**RpS3A Small ribosomal subunit protein eS1 in Drosophila melanogaster**

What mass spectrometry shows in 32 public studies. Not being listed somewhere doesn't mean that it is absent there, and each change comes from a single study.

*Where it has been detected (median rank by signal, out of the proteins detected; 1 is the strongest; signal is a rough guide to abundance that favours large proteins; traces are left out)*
* S2 cells	#28 of 1400 (1 study)
* male accessory gland	#39 of 1500 (1 study)
* S2R+ cells	#67 of 4200 (1 study)
* S2 cells (Drosophila melanogaster with Cricket paralysis virus)	#28 of 750 (2 studies, 24 to 33)
* testis	#91 of 5700 (1 study)
* midgut	#68 of 1400 (3 studies, 51 to 120)
* prepupa	#150 of 6900 (1 study)
* trachea	#57 of 700 (1 study)
* flight muscle	#110 of 2200 (1 study)
* head	#170 of 4600 (4 studies, 36 to 510)
* whole body	#130 of 2500 (4 studies, 35 to 240)
* female reproductive tract	#160 of 1700 (1 study)
* embryo	#200 of 1600 (1 study)
* preblastoderm embryo extract	#390 of 2500 (1 study)
* larva	#620 of 5100 (2 studies, 120 to 1100)

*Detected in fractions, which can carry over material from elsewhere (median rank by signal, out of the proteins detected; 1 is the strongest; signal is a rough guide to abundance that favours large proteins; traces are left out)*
* embryo, nucleus	#15 of 3600 (1 study)
* S2 cells, lipid droplets	#22 of 4100 (1 study)
* embryo, nuclear matrix	#14 of 1300 (1 study)
* L2-4 cells, cytoplasm	#28 of 3300 (1 study)
* L2-4 cells, membranes	#31 of 3900 (1 study)
* L2-4 cells, soluble nuclear extract	#35 of 3800 (1 study)
* L2-4 cells, final pellet	#50 of 3300 (1 study)
* L2-4 cells, chromatin	#61 of 3400 (1 study)
* Kc167 cells, nucleus	#150 of 3600 (1 study)
* ovarian somatic cells, chromatin	#100 of 690 (1 study)
* brain, mitochondria	#180 of 2000 (1 study)

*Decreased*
* lgl mutant vs wild type, at 18 h [heads of adult Drosophila melanogaster]: 2-fold (n=3)
* germ-free vs conventionally reared [whole Drosophila melanogaster flies]: 1.8-fold (n=3)

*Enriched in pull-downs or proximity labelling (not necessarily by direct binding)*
* NTAP-Ph pull-down vs mock pull-down [anti-protein A pull-downs from cryo-milled Drosophila melanogaster embryos]: 2.6-fold (n=3)
* Golgi Mgat2-TurboID vs cytosolic V5-TurboID labeling [NeutrAvidin pull-downs of biotinylated proteins from fat body of Drosophila melanogaster larvae 6 h after wing imaginal disc ablation]: 2.7-fold (n=3)
* ER BirA*G3-ER vs cytosolic V5-TurboID labeling [NeutrAvidin pull-downs of biotinylated proteins from fat body of Drosophila melanogaster larvae 6 h after wing imaginal disc ablation]: 2.3-fold (n=3)
* Golgi Mgat2-TurboID vs cytosolic V5-TurboID labeling [NeutrAvidin pull-downs of biotinylated proteins from fat body of Drosophila melanogaster larvae 0 h after wing imaginal disc ablation]: 3-fold (n=3)
* ER BirA*G3-ER vs cytosolic V5-TurboID labeling [NeutrAvidin pull-downs of biotinylated proteins from fat body of Drosophila melanogaster larvae 0 h after wing imaginal disc ablation]: 3.4-fold (n=3)
* SmD3::HA pull-down vs no-tag control [anti-HA pull-downs from wing imaginal discs of third-instar Drosophila melanogaster larvae]: 3.3-fold (n=4)

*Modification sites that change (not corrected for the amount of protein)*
* K34 SUMOylation (diGly remnant on lysine) (P55830): 6xHis-SUMO-TR pull-down vs wild-type control pull-down [ovaries of adult Drosophila melanogaster, Ni-affinity purified and K-GG enriched]: quantified only in His-SUMO (n=3)